Saccharomyces cerevisiae tRNA 2'-phosphotransferase (TPT1)

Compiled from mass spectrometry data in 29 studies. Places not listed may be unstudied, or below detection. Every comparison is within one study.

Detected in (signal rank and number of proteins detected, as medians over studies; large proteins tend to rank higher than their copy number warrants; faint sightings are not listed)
* meiotic cells  rank 1600 of 2600 (1 study)
* cultured cells  rank 2100 of 3900 (23 studies, middle half 2000 to 2400)

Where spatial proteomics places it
* cytosol  yeast cells

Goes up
* Saccharomyces cerevisiae chemostat cultures at dilution rate 0.2 per hour; nitrogen limitation (C/N 30) vs carbon limitation: 1.5× (n=2)
* Saccharomyces cerevisiae chemostat cultures at dilution rate 0.2 per hour; nitrogen limitation (C/N 50) vs carbon limitation: 2× (n=2)
* Saccharomyces cerevisiae chemostat cultures at dilution rate 0.2 per hour; nitrogen limitation (C/N 115) vs carbon limitation: 2.2× (n=2)
* mitochondria isolated from Saccharomyces cerevisiae YPH499 cells; 37 °C vs 23 °C in wild type: 2.4× (n=4)

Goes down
* Saccharomyces cerevisiae cells; 42 °C for 60 min vs 25 °C, wild type: 2.8× (n=3)
* mitochondria isolated from Saccharomyces cerevisiae YPH499 cells; Sam37 S194E,S199E,T201E phosphomimetic mutant vs wild type, both at 37 °C: 1.8× (n=4)

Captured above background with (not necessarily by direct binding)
* cobalt-affinity pull-downs from UV-irradiated Saccharomyces cerevisiae W303 cells; His-Hsc82 pull-down vs untagged strain pull-down: 2.1× (n=3)
* cobalt-affinity pull-downs from UV-irradiated Saccharomyces cerevisiae W303 cells; His-Hsp90-Bpa pull-down vs untagged strain pull-down: 3.1× (n=3)

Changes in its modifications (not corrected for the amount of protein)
* S134 phosphorylation (Q12272): Saccharomyces cerevisiae wild-type cells grown in synthetic dextrose complete medium; nitrogen starvation vs exponential growth, wild type: 3.5× lower (n=6)